# lambdaTry (LambdaTry), Drosophila melanogaster [Q7JPN9]

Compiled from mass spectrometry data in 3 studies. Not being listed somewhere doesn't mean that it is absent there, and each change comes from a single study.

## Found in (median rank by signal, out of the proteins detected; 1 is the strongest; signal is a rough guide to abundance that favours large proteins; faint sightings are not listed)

larva	#2700 of 5100 (2 studies, 2300 to 3200)

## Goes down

dissected guts of adult male Drosophila melanogaster | P. entomophila infection (6 h) vs uninfected | 6.6x (n=5)
dissected guts of adult male Drosophila melanogaster | P. entomophila infection (16 h) vs uninfected | 13x (n=5)
dissected guts of adult female Drosophila melanogaster | P. entomophila infection (16 h) vs uninfected | 15x (n=5)